## Proteins in sperm from Holstein bulls with low semen freezability (rows 1–345 of 1729)

Sperm cells were collected from adult Holstein bulls whose fresh semen moved well but lost most of its motility after freezing and thawing. These bulls form the low-freezability group. Cells were stored at -80 °C, lysed in urea and thiourea, and their proteins were measured by label-free mass spectrometry.

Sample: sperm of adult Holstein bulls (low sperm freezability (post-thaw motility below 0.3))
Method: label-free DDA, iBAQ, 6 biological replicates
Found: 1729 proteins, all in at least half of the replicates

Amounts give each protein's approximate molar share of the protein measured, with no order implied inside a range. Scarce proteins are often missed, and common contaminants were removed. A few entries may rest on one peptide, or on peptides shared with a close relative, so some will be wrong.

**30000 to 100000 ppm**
{"id": "GAPDHS", "protein name": "Glyceraldehyde-3-phosphate dehydrogenase, testis-specific"}
{"id": "ODF1", "protein name": "Outer dense fiber protein 1"}
{"id": "P02784", "protein name": "Seminal plasma protein PDC-109"}
{"id": "TUBB4B", "protein name": "Tubulin beta-4B chain"}

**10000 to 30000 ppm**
{"symbol": "ACR", "protein": "Acrosin"}
{"symbol": "AKAP4", "protein": "A-kinase anchoring protein 4"}
{"symbol": "CALM", "protein": "Calmodulin"}
{"symbol": "GPX4", "protein": "Phospholipid hydroperoxide glutathione peroxidase"}
{"symbol": "GSTM3", "protein": "Glutathione S-transferase"}
{"symbol": "IZUMO4", "protein": "IZUMO family member 4"}
{"symbol": "ODF2", "protein": "Outer dense fiber protein 2"}
{"symbol": "P81019", "protein": "Seminal plasma protein BSP-30 kDa"}
{"symbol": "ROPN1", "protein": "Ropporin-1"}
{"symbol": "SPACA1", "protein": "Sperm acrosome membrane-associated protein 1"}
{"symbol": "SPADH1", "protein": "Spermadhesin-1"}
{"symbol": "SPAM1", "protein": "Hyaluronidase"}
{"symbol": "TUBA3", "protein": "Tubulin alpha-3 chain"}
{"symbol": "ZPBP", "protein": "Zona pellucida binding protein"}

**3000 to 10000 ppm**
{"symbol": "A0A3Q1M3K6", "description": ""}
{"symbol": "ACRBP", "description": "Acrosin-binding protein"}
{"symbol": "ACRV1", "description": "Acrosomal vesicle protein 1"}
{"symbol": "ACTL7A", "description": "Actin-like protein 7A"}
{"symbol": "ACTRT2", "description": "Actin-related protein T2"}
{"symbol": "AK1", "description": "Adenylate kinase isoenzyme 1"}
{"symbol": "AKAP3", "description": "A-kinase anchoring protein 3"}
{"symbol": "ALDOA", "description": "Fructose-bisphosphate aldolase"}
{"symbol": "ASRGL1", "description": "Isoaspartyl peptidase/L-asparaginase"}
{"symbol": "ATP5F1A", "description": "ATP synthase F(1) complex subunit alpha, mitochondrial"}
{"symbol": "ATP5F1B", "description": "ATP synthase F(1) complex catalytic subunit beta, mitochondrial"}
{"symbol": "C10H15orf48", "description": "Chromosome 10 C15orf48 homolog"}
{"symbol": "C3H1orf56", "description": "Chromosome 3 C1orf56 homolog"}
{"symbol": "CABYR", "description": "Calcium-binding tyrosine phosphorylation-regulated protein"}
{"symbol": "CAPZA3", "description": "F-actin-capping protein subunit alpha"}
{"symbol": "CAPZB", "description": "F-actin-capping protein subunit beta"}
{"symbol": "CCIN", "description": "Calicin"}
{"symbol": "DNASE1L3", "description": "Deoxyribonuclease"}
{"symbol": "DYNLL2", "description": "Dynein light chain 2, cytoplasmic"}
{"symbol": "ENO1", "description": "Alpha-enolase"}
{"symbol": "F1N430", "description": ""}
{"symbol": "FNDC8", "description": "Fibronectin type III domain-containing protein 8"}
{"symbol": "GSTO2", "description": "Glutathione S-transferase omega"}
{"symbol": "H2AJ/H2AC20", "description": "Histone H2A.J"}
{"symbol": "HSPB9", "description": "Heat shock protein beta-9"}
{"symbol": "IL4I1", "description": "L-amino-acid oxidase"}
{"symbol": "LDHC", "description": "L-lactate dehydrogenase"}
{"symbol": "LUZP2", "description": "Leucine zipper protein 2"}
{"symbol": "MDH2", "description": "Malate dehydrogenase, mitochondrial"}
{"symbol": "MT-CO2", "description": "Cytochrome c oxidase subunit 2"}
{"symbol": "MTCH2", "description": "Mitochondrial carrier homolog 2"}
{"symbol": "NT5C1B", "description": "5'-nucleotidase, cytosolic IB"}
{"symbol": "OAZ3", "description": "Ornithine decarboxylase antizyme 3"}
{"symbol": "P04557", "description": "Seminal plasma protein A3"}
{"symbol": "PEBP4", "description": "Phosphatidylethanolamine-binding protein 4"}
{"symbol": "PGK2", "description": "Phosphoglycerate kinase"}
{"symbol": "PRDX5", "description": "Peroxiredoxin-5, mitochondrial"}
{"symbol": "RAB2A", "description": "RAB2A, member RAS onco family"}
{"symbol": "RAB2B", "description": "RAB2B, member RAS onco family"}
{"symbol": "SCCPDH", "description": "Saccharopine dehydrogenase-like oxidoreductase"}
{"symbol": "SLC25A31", "description": "ADP/ATP translocase 4"}
{"symbol": "SPACA3", "description": "Sperm acrosome membrane-associated protein 3"}
{"symbol": "spadh2", "description": "Spermadhesin 2"}
{"symbol": "SPESP1", "description": "Sperm equatorial segment protein 1"}
{"symbol": "SRN", "description": "Seminal ribonuclease"}
{"symbol": "TEKT5", "description": "Tektin-5"}
{"symbol": "TPI1", "description": "Triosephosphate isomerase"}
{"symbol": "UQCRC2", "description": "Cytochrome b-c1 complex subunit 2, mitochondrial"}
{"symbol": "VDAC2", "description": "Non-selective voltage-gated ion channel VDAC2"}
{"symbol": "VDAC3", "description": "Non-selective voltage-gated ion channel VDAC3"}

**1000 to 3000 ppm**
{"gene name": "A0A3Q1M4H6", "protein": ""}
{"gene name": "ACE", "protein": "Angiotensin-converting enzyme"}
{"gene name": "ACO2", "protein": "Aconitate hydratase, mitochondrial"}
{"gene name": "ACTG1", "protein": "Actin, cytoplasmic 2"}
{"gene name": "ACTL9", "protein": "Actin-like protein 9"}
{"gene name": "ACTRT3", "protein": "Actin related protein M1"}
{"gene name": "AGA", "protein": "N(4)-(Beta-N-acetylglucosaminyl)-L-asparaginase"}
{"gene name": "AQP7", "protein": "Aquaporin-3"}
{"gene name": "ARMC12", "protein": "Armadillo repeat containing 12"}
{"gene name": "ATP5F1C", "protein": "ATP synthase F(1) complex subunit gamma, mitochondrial"}
{"gene name": "ATP5F1D", "protein": "ATP synthase F(1) complex subunit delta, mitochondrial"}
{"gene name": "ATP5PD", "protein": "ATP synthase peripheral stalk subunit d, mitochondrial"}
{"gene name": "ATP5PO", "protein": "ATP synthase peripheral stalk subunit OSCP, mitochondrial"}
{"gene name": "CIMIP2A", "protein": "Ciliary microtubule inner protein 2A"}
{"gene name": "COX4I1", "protein": "Cytochrome c oxidase subunit 4 isoform 1, mitochondrial"}
{"gene name": "COX5A", "protein": "Cytochrome c oxidase subunit 5A, mitochondrial"}
{"gene name": "COX5B", "protein": "Cytochrome c oxidase subunit 5B, mitochondrial"}
{"gene name": "COX6A1", "protein": "Cytochrome c oxidase subunit 6A1, mitochondrial"}
{"gene name": "COX6C", "protein": "Cytochrome c oxidase subunit 6C"}
{"gene name": "CPQ", "protein": "Carboxypeptidase Q"}
{"gene name": "CPVL", "protein": "Carboxypeptidase"}
{"gene name": "CS", "protein": "Citrate synthase, mitochondrial"}
{"gene name": "CTSF", "protein": "Cathepsin F"}
{"gene name": "CYB5R1", "protein": "NADH-cytochrome b5 reductase 1"}
{"gene name": "CYCT", "protein": "Cytochrome c 2"}
{"gene name": "CYLC2", "protein": "Cylicin-2"}
{"gene name": "DLD", "protein": "Dihydrolipoyl dehydrogenase, mitochondrial"}
{"gene name": "DPY19L2", "protein": "Dpy-19 like 2"}
{"gene name": "DYNLL1", "protein": "Dynein light chain 1, cytoplasmic"}
{"gene name": "E1B7X2", "protein": ""}
{"gene name": "EQTN", "protein": "Equatorin"}
{"gene name": "FBP1", "protein": "Fructose-1,6-bisphosphatase 1"}
{"gene name": "FH", "protein": "Fumarate hydratase, mitochondrial"}
{"gene name": "FSCN3", "protein": "Fascin actin-bundling protein 3"}
{"gene name": "FTL", "protein": "Ferritin light chain"}
{"gene name": "G3MZM7", "protein": ""}
{"gene name": "GAPDH", "protein": "Glyceraldehyde-3-phosphate dehydrogenase"}
{"gene name": "GARIN3", "protein": "Golgi associated RAB2B interactor family member 3"}
{"gene name": "GLIPR1L1", "protein": "GLIPR1-like protein 1"}
{"gene name": "GLUL", "protein": "Glutamine synthetase"}
{"gene name": "GPD2", "protein": "Glycerol-3-phosphate dehydrogenase, mitochondrial"}
{"gene name": "GPI", "protein": "Glucose-6-phosphate isomerase"}
{"gene name": "HK1", "protein": "hexokinase"}
{"gene name": "HSPA1L", "protein": "Heat shock 70 kDa protein 1-like"}
{"gene name": "HSPD1", "protein": "60 kDa heat shock protein, mitochondrial"}
{"gene name": "HSPE1", "protein": "10 kDa heat shock protein, mitochondrial"}
{"gene name": "IQCF1", "protein": "IQ domain-containing protein F1"}
{"gene name": "IQCN", "protein": "IQ motif containing N"}
{"gene name": "LDHA", "protein": "L-lactate dehydrogenase A chain"}
{"gene name": "LDHAL6B", "protein": "L-lactate dehydrogenase A-like 6B"}
{"gene name": "LOC100295548", "protein": "Lipocalin/cytosolic fatty-acid binding domain-containing protein"}
{"gene name": "LOC112447767", "protein": "Disintegrin and metalloproteinase domain-containing protein 20-like"}
{"gene name": "LOC523631", "protein": "Histone H2A"}
{"gene name": "LOC538702", "protein": "glycerol kinase"}
{"gene name": "LYZL4", "protein": "Lysozyme-like protein 4"}
{"gene name": "NPC2", "protein": "NPC intracellular cholesterol transporter 2"}
{"gene name": "P82292", "protein": "Spermadhesin Z13"}
{"gene name": "PDHB", "protein": "Pyruvate dehydrogenase E1 component subunit beta, mitochondrial"}
{"gene name": "PEBP1", "protein": "Phosphatidylethanolamine-binding protein 1"}
{"gene name": "PFN3", "protein": "Profilin-3"}
{"gene name": "PGAM2", "protein": "Phosphoglycerate mutase 2"}
{"gene name": "PKM", "protein": "Pyruvate kinase"}
{"gene name": "PPP1CC", "protein": "Serine/threonine-protein phosphatase PP1-gamma catalytic subunit"}
{"gene name": "PRKACA", "protein": "cAMP-dependent protein kinase catalytic subunit alpha"}
{"gene name": "PRKAR1A", "protein": "cAMP-dependent protein kinase type I-alpha regulatory subunit"}
{"gene name": "PRKAR2A", "protein": "cAMP-dependent protein kinase type II-alpha regulatory subunit"}
{"gene name": "PRM2", "protein": "Protamine-2"}
{"gene name": "PYY2", "protein": "Caltrin"}
{"gene name": "RDM1", "protein": "RAD52 motif-containing protein 1"}
{"gene name": "SDHA", "protein": "Succinate dehydrogenase [ubiquinone] flavoprotein subunit, mitochondrial"}
{"gene name": "SLC2A3", "protein": "Solute carrier family 2, facilitated glucose transporter member 3"}
{"gene name": "SOD1", "protein": "Superoxide dismutase [Cu-Zn]"}
{"gene name": "SOD2", "protein": "Superoxide dismutase [Mn], mitochondrial"}
{"gene name": "SPACA5", "protein": "Sperm acrosome-associated protein 5"}
{"gene name": "SPACA9", "protein": "C11H9ORF9 protein"}
{"gene name": "SPACDR", "protein": "Sperm acrosome developmental regulator"}
{"gene name": "SPATA31F3", "protein": "Protein SPATA31F3"}
{"gene name": "SPATC1", "protein": "Spermatosis and centriole associated 1"}
{"gene name": "SPMIP6", "protein": "Sperm microtubule inner protein 6"}
{"gene name": "SUBH2BV", "protein": "Histone H2B subacrosomal variant"}
{"gene name": "SUCLG1", "protein": "Succinate--CoA ligase [ADP/GDP-forming] subunit alpha, mitochondrial"}
{"gene name": "TEKT2", "protein": "Tektin-2"}
{"gene name": "TEKT3", "protein": "Tektin-3"}
{"gene name": "TEKT4", "protein": "Tektin-4"}
{"gene name": "TFPI2", "protein": "Tissue factor pathway inhibitor 2"}
{"gene name": "TMEM190", "protein": "Transmembrane protein 190"}
{"gene name": "TMEM210", "protein": "Transmembrane protein 210"}
{"gene name": "TPPP2", "protein": "Tubulin polymerization-promoting protein family member 2"}
{"gene name": "UQCRC1", "protein": "Cytochrome b-c1 complex subunit 1, mitochondrial"}
{"gene name": "WBP2NL", "protein": "Postacrosomal sheath WW domain-binding protein"}
{"gene name": "YWHAZ", "protein": "14-3-3 protein zeta/delta"}

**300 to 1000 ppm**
{"symbol": "A0A3Q1LMM0", "description": ""}
{"symbol": "A0A3Q1M8H0", "description": ""}
{"symbol": "ACAA2", "description": "3-ketoacyl-CoA thiolase, mitochondrial"}
{"symbol": "ACADM", "description": "Medium-chain specific acyl-CoA dehydrogenase, mitochondrial"}
{"symbol": "ACADS", "description": "Short-chain specific acyl-CoA dehydrogenase, mitochondrial"}
{"symbol": "ACADVL", "description": "Very long-chain specific acyl-CoA dehydrogenase, mitochondrial"}
{"symbol": "ACAT1", "description": "Acetyl-CoA acetyltransferase, mitochondrial"}
{"symbol": "ACE3", "description": "Angiotensin-converting enzyme"}
{"symbol": "AceCS2", "description": "Acetyl-coenzyme A synthetase"}
{"symbol": "ACOT13", "description": "Acyl-coenzyme A thioesterase 13"}
{"symbol": "ACOT9", "description": "Acyl-coenzyme A thioesterase 9, mitochondrial"}
{"symbol": "ACSBG2", "description": "Long-chain-fatty-acid--CoA ligase ACSBG2"}
{"symbol": "ACSL6", "description": "Long-chain-fatty-acid--CoA ligase"}
{"symbol": "ACTL7B", "description": "Actin-like protein 7B"}
{"symbol": "ADAM 1", "description": "Fertilin alpha"}
{"symbol": "ADAM32", "description": "ADAM metallopeptidase domain 32"}
{"symbol": "ADRM1", "description": "Proteasomal ubiquitin receptor ADRM1"}
{"symbol": "AKR1B1", "description": "Aldo-keto reductase family 1 member B1"}
{"symbol": "ALDH2", "description": "Aldehyde dehydrogenase, mitochondrial"}
{"symbol": "ALDOC", "description": "Fructose-bisphosphate aldolase"}
{"symbol": "ANG1", "description": "Angiogenin-1"}
{"symbol": "ARSA", "description": "Arylsulfatase A"}
{"symbol": "ATP5ME", "description": "ATP synthase F(0) complex subunit e, mitochondrial"}
{"symbol": "ATP5MF", "description": "ATP synthase F(0) complex subunit f, mitochondrial"}
{"symbol": "ATP5MG", "description": "ATP synthase F(0) complex subunit g, mitochondrial"}
{"symbol": "ATP5PB", "description": "ATP synthase peripheral stalk subunit b, mitochondrial"}
{"symbol": "CAPN11", "description": "Calcium-activated neutral proteinase 11"}
{"symbol": "CCDC136", "description": "Coiled-coil domain containing 136"}
{"symbol": "CCT2", "description": "T-complex protein 1 subunit beta"}
{"symbol": "CCT3", "description": "T-complex protein 1 subunit gamma"}
{"symbol": "CCT4", "description": "T-complex protein 1 subunit delta"}
{"symbol": "CCT5", "description": "T-complex protein 1 subunit epsilon"}
{"symbol": "CCT7", "description": "T-complex protein 1 subunit eta"}
{"symbol": "CCT8", "description": "T-complex protein 1 subunit theta"}
{"symbol": "CES5A", "description": "Carboxylic ester hydrolase"}
{"symbol": "CFAP20", "description": "Cilia- and flagella-associated protein 20"}
{"symbol": "CFAP52", "description": "Cilia- and flagella-associated protein 52"}
{"symbol": "CIMAP1A", "description": "Ciliary microtubule associated protein 1A"}
{"symbol": "COX1", "description": "Cytochrome c oxidase subunit 1"}
{"symbol": "COX6B2", "description": "Cytochrome c oxidase subunit 6B2"}
{"symbol": "CSNK2A1", "description": "Casein kinase II subunit alpha"}
{"symbol": "CST6", "description": "Cystatin E/M"}
{"symbol": "CYC1", "description": "Cytochrome c1, heme protein, mitochondrial"}
{"symbol": "DBIL5", "description": "Diazepam-binding inhibitor-like 5"}
{"symbol": "DLAT", "description": "Dihydrolipoyllysine-residue acetyltransferase component of pyruvate dehydrogenase complex"}
{"symbol": "DLST", "description": "Dihydrolipoyllysine-residue succinyltransferase component of 2-oxoglutarate dehydrogenase complex, mitochondrial"}
{"symbol": "DMAC2L", "description": "ATP synthase subunit s, mitochondrial"}
{"symbol": "DNAJB13", "description": "DnaJ homolog subfamily B member 13"}
{"symbol": "DNALI1", "description": "Axonemal dynein light intermediate polypeptide 1"}
{"symbol": "DYNLRB2", "description": "Dynein light chain roadblock-type 2"}
{"symbol": "DYNLT1", "description": "Dynein light chain Tctex-type 1"}
{"symbol": "E1B8N5", "description": ""}
{"symbol": "ECHS1", "description": "Enoyl-CoA hydratase, mitochondrial"}
{"symbol": "ECI2", "description": "Enoyl-CoA delta isomerase 2"}
{"symbol": "EFCAB6", "description": "EF-hand calcium binding domain 6"}
{"symbol": "EFHC1", "description": "EF-hand domain-containing protein 1"}
{"symbol": "EFHC2", "description": "EF-hand domain-containing family member C2"}
{"symbol": "EFNA1", "description": "Ephrin-A1"}
{"symbol": "ELSPBP1", "description": "Epididymal sperm-binding protein 1"}
{"symbol": "ENKUR", "description": "Enkurin"}
{"symbol": "ES1", "description": "Es1 protein"}
{"symbol": "FSCB", "description": "Fibrous sheath CABYR-binding protein"}
{"symbol": "FTMT", "description": "Ferritin, mitochondrial"}
{"symbol": "FUNDC2", "description": "FUN14 domain-containing protein 2"}
{"symbol": "G3N136", "description": ""}
{"symbol": "G3X6J2", "description": ""}
{"symbol": "G8CY12", "description": "Beta-defensin"}
{"symbol": "GARIN2", "description": "Golgi-associated RAB2 interactor protein 2"}
{"symbol": "GK2", "description": "glycerol kinase"}
{"symbol": "GLB1L", "description": "Galactosidase beta 1 like"}
{"symbol": "GOT2", "description": "Aspartate aminotransferase, mitochondrial"}
{"symbol": "GPX5", "description": "Glutathione peroxidase"}
{"symbol": "H2AL3", "description": "Histone H2A"}
{"symbol": "HADH", "description": "Hydroxyacyl-coenzyme A dehydrogenase, mitochondrial"}
{"symbol": "HADHA", "description": "Trifunctional enzyme subunit alpha, mitochondrial"}
{"symbol": "HADHB", "description": "Trifunctional enzyme subunit beta, mitochondrial"}
{"symbol": "HIBADH", "description": "3-hydroxyisobutyrate dehydrogenase, mitochondrial"}
{"symbol": "HINT2", "description": "Adenosine 5'-monophosphoramidase HINT2"}
{"symbol": "HSD17B10", "description": "3-hydroxyacyl-CoA dehydrogenase type-2"}
{"symbol": "HSP90AA1", "description": "Heat shock protein HSP 90-alpha"}
{"symbol": "HSPA2", "description": "Heat shock-related 70 kDa protein 2"}
{"symbol": "HSPA9", "description": "Stress-70 protein, mitochondrial"}
{"symbol": "IDH2", "description": "Isocitrate dehydrogenase [NADP], mitochondrial"}
{"symbol": "IDH3A", "description": "Isocitrate dehydrogenase [NAD] subunit alpha, mitochondrial"}
{"symbol": "ISOC2", "description": "Isochorismatase domain-containing protein 2"}
{"symbol": "IZUMO1", "description": "Izumo sperm-oocyte fusion 1"}
{"symbol": "LAP3", "description": "Cytosol aminopeptidase"}
{"symbol": "LOC100295703", "description": "CUB domain-containing protein"}
{"symbol": "LOC112443497", "description": "Peptidase S1 domain-containing protein"}
{"symbol": "LOC132344729", "description": "Histone H4"}
{"symbol": "LOC526524", "description": "peptidylprolyl isomerase"}
{"symbol": "LOC616153", "description": "LOC616153 protein"}
{"symbol": "LOC616319", "description": "Solute carrier family 25 member 3"}
{"symbol": "LOC780846", "description": "Uncharacterized protein LOC780846"}
{"symbol": "LOC784495", "description": "LOC784495 protein"}
{"symbol": "LOC789612", "description": "Uncharacterized protein"}
{"symbol": "LYZL1", "description": "Lysozyme-like protein 1"}
{"symbol": "LYZL6", "description": "Lysozyme-like protein 6"}
{"symbol": "M4MFL5", "description": "Trypsin-like serine protease-like protein"}
{"symbol": "MFGE8", "description": "Lactadherin"}
{"symbol": "MPI", "description": "Mannose-6-phosphate isomerase"}
{"symbol": "MSLN", "description": "Mesothelin"}
{"symbol": "NDUFA10", "description": "NADH dehydrogenase [ubiquinone] 1 alpha subcomplex subunit 10, mitochondrial"}
{"symbol": "NDUFA8", "description": "NADH dehydrogenase [ubiquinone] 1 alpha subcomplex subunit 8"}
{"symbol": "NDUFA9", "description": "NADH dehydrogenase [ubiquinone] 1 alpha subcomplex subunit 9, mitochondrial"}
{"symbol": "NDUFB10", "description": "NADH dehydrogenase [ubiquinone] 1 beta subcomplex subunit 10"}
{"symbol": "NDUFB9", "description": "NADH dehydrogenase [ubiquinone] 1 beta subcomplex subunit 9"}
{"symbol": "NDUFS1", "description": "NADH-ubiquinone oxidoreductase 75 kDa subunit, mitochondrial"}
{"symbol": "NDUFS3", "description": "NADH dehydrogenase [ubiquinone] iron-sulfur protein 3, mitochondrial"}
{"symbol": "NDUFV1", "description": "NADH dehydrogenase [ubiquinone] flavoprotein 1, mitochondrial"}
{"symbol": "NME5", "description": "Nucleoside diphosphate kinase homolog 5"}
{"symbol": "NME8", "description": "NME/NM23 family member 8"}
{"symbol": "NT5E", "description": "5'-nucleotidase"}
{"symbol": "OAT", "description": "Ornithine aminotransferase, mitochondrial"}
{"symbol": "OGDH", "description": "2-oxoglutarate dehydrogenase complex component E1"}
{"symbol": "OXCT1", "description": "Succinyl-CoA:3-ketoacid-coenzyme A transferase"}
{"symbol": "PACRG", "description": "Parkin coregulated gene protein"}
{"symbol": "PARK7", "description": "Parkinson disease protein 7 homolog"}
{"symbol": "PDHA2", "description": "Pyruvate dehydrogenase E1 component subunit alpha"}
{"symbol": "PDHX", "description": "Pyruvate dehydrogenase protein X component"}
{"symbol": "PFKP", "description": "ATP-dependent 6-phosphofructokinase"}
{"symbol": "PHB1", "description": "Prohibitin 1"}
{"symbol": "PHB2", "description": "Prohibitin-2"}
{"symbol": "PLA2G7", "description": "Platelet-activating factor acetylhydrolase"}
{"symbol": "PLCZ1", "description": "1-phosphatidylinositol 4,5-bisphosphate phosphodiesterase zeta-1"}
{"symbol": "PPIB", "description": "Peptidyl-prolyl cis-trans isomerase B"}
{"symbol": "PRCP", "description": "Lysosomal Pro-X carboxypeptidase"}
{"symbol": "PSMA5", "description": "Proteasome subunit alpha type-5"}
{"symbol": "PSMA8", "description": "Proteasome subunit alpha type"}
{"symbol": "PSMB1", "description": "Proteasome subunit beta type-1"}
{"symbol": "RAB42", "description": "Ras-related protein Rab-42"}
{"symbol": "RIBC2", "description": "RIB43A-like with coiled-coils protein 2"}
{"symbol": "RNASE4", "description": "Ribonuclease 4"}
{"symbol": "ROPN1L", "description": "Ropporin-1-like protein"}
{"symbol": "RSPH1", "description": "Radial spoke head 1 homolog"}
{"symbol": "RSPH9", "description": "Radial spoke head protein 9 homolog"}
{"symbol": "SAXO1", "description": "Hypothetical LOC539526"}
{"symbol": "SDHB", "description": "Succinate dehydrogenase [ubiquinone] iron-sulfur subunit, mitochondrial"}
{"symbol": "SERPINE2", "description": "Glia-derived nexin"}
{"symbol": "SLC25A6", "description": "ADP/ATP translocase 3"}
{"symbol": "SORD", "description": "Sorbitol dehydrogenase"}
{"symbol": "SPACA4", "description": "Sperm acrosome membrane-associated protein 4"}
{"symbol": "SPAG6", "description": "Sperm-associated antigen 6"}
{"symbol": "SPATA18", "description": "Mitochondria-eating protein"}
{"symbol": "SPATA19", "description": "Spermatogenesis-associated protein 19, mitochondrial"}
{"symbol": "SPINK2B", "description": "Serine protease inhibitor Kazal-type 1"}
{"symbol": "SPMIP10", "description": "Sperm-associated microtubule inner protein 10"}
{"symbol": "SPMIP8", "description": "Sperm microtubule inner protein 8"}
{"symbol": "SQOR", "description": "Sulfide:quinone oxidoreductase, mitochondrial"}
{"symbol": "SUCLG2", "description": "Succinate--CoA ligase [GDP-forming] subunit beta, mitochondrial"}
{"symbol": "SYNGR4", "description": "Synaptogyrin-4"}
{"symbol": "SYPL1", "description": "Synaptophysin like 1"}
{"symbol": "TCP1", "description": "T-complex protein 1 subunit alpha"}
{"symbol": "TEKT1", "description": "Tektin-1"}
{"symbol": "TEKTIP1", "description": "Tektin bundle-interacting protein 1"}
{"symbol": "TEX29", "description": "Testis-expressed protein 29"}
{"symbol": "TIMP2", "description": "Metalloproteinase inhibitor 2"}
{"symbol": "TMEM89", "description": "TMEM89 protein"}
{"symbol": "TSGA10", "description": "Testis specific 10"}
{"symbol": "UBC/UBA52/RPS27A/…", "description": "Polyubiquitin-C"}
{"symbol": "UQCR10", "description": "Cytochrome b-c1 complex subunit 9"}
{"symbol": "UQCRB", "description": "Cytochrome b-c1 complex subunit 7"}
{"symbol": "UQCRFS1", "description": "Cytochrome b-c1 complex subunit Rieske, mitochondrial"}
{"symbol": "UQCRQ", "description": "Cytochrome b-c1 complex subunit 8"}
{"symbol": "VAMP3", "description": "Vesicle-associated membrane protein 3"}
{"symbol": "VAPA", "description": "Vesicle-associated membrane protein-associated protein A"}
{"symbol": "VCP", "description": "Transitional endoplasmic reticulum ATPase"}
{"symbol": "VDAC1", "description": "Non-selective voltage-gated ion channel VDAC1"}
{"symbol": "WFDC2", "description": "WAP four-disulfide core domain protein 2"}
{"symbol": "WIPF2", "description": "WAS/WASL interacting protein family member 2"}
{"symbol": "ZAN", "description": "Zonadhesin"}
{"symbol": "ZPBP2", "description": "Zona pellucida binding protein 2"}

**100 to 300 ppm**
{"gene name": "ATP5MK", "protein": "ATP synthase F(0) complex subunit k, mitochondrial"}
{"gene name": "BSG", "protein": "Basigin"}
{"gene name": "CCT6A", "protein": "T-complex protein 1 subunit zeta"}
{"gene name": "CYLC1", "protein": "Cylicin-1"}
{"gene name": "HAGH", "protein": "Hydroxyacylglutathione hydrolase, mitochondrial"}
{"gene name": "HSDL2", "protein": "Hydroxysteroid dehydrogenase-like protein 2"}
{"gene name": "LANCL1", "protein": "Glutathione S-transferase LANCL1"}
{"gene name": "NDUFV2", "protein": "NADH dehydrogenase [ubiquinone] flavoprotein 2, mitochondrial"}
{"gene name": "NME7", "protein": "Nucleoside diphosphate kinase homolog 7"}
{"gene name": "QSOX1", "protein": "Sulfhydryl oxidase"}
{"gene name": "SLC2A5", "protein": "Solute carrier family 2, facilitated glucose transporter member 5"}
{"gene name": "SMCP", "protein": "Sperm mitochondria-associated cysteine-rich protein"}
{"gene name": "SPMIP5", "protein": "Sperm-associated microtubule inner protein 5"}
{"gene name": "SPMIP9", "protein": "Protein SPMIP9"}

The seminal plasma protein PDC-109 ranks first, and other seminal plasma proteins and spermadhesins are also high; these coat the sperm surface after ejaculation, so part of this signal comes from seminal fluid. Besides them, the top is made up of tail structural proteins (outer dense fibre proteins 1 and 2, AKAP4, tubulins), acrosomal enzymes and binding proteins (acrosin, hyaluronidase, ZPBP), and the testis-specific glycolytic enzymes GAPDHS and LDHC that fuel flagellar movement.